# rplE, Large ribosomal subunit protein uL5, Pseudomonas putida [Q88QM3]

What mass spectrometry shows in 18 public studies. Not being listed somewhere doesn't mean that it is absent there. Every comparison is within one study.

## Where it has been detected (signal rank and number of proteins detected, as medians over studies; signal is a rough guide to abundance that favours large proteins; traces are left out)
- cultured cells  #26 of 2000 (17 studies, middle half 19 to 34)

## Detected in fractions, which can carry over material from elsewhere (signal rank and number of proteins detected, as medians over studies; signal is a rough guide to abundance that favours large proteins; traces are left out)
- cultured cells, membranes  #29 of 2400 (1 study)
- cultured cells, culture medium  #140 of 470 (1 study)

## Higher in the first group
- p-coumarate added to D-alanine and L-malate vs D-alanine and L-malate alone — engineered Pseudomonas putida KT2440 strain grown in M9 minimal medium — 1.5x (n=3)

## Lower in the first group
- CRISPRi of PP_0813, PP_0814, PP_1769 vs control strain — Pseudomonas putida KT2440 isoprenol-producing CRISPRi strains — 1.6x (n=3)
- CRISPRi PP_0368+PP_0751+PP_0812+PP_0815 vs control strain — Pseudomonas putida KT2440 CRISPRi strains engineered for isoprenol production — 1.6x (n=3)
- CRISPRi PP_0368+PP_0751+PP_0812 vs control strain — Pseudomonas putida KT2440 CRISPRi strains engineered for isoprenol production — 1.6x (n=3)
- CRISPRi PP_0368+PP_0812+PP_0813+PP_0815 vs control strain — Pseudomonas putida KT2440 CRISPRi strains engineered for isoprenol production — 1.5x (n=3)
- CRISPRi PP_0368+PP_0812+PP_0814 vs control strain — Pseudomonas putida KT2440 CRISPRi strains engineered for isoprenol production — 1.6x (n=3); this study has 4 more such comparisons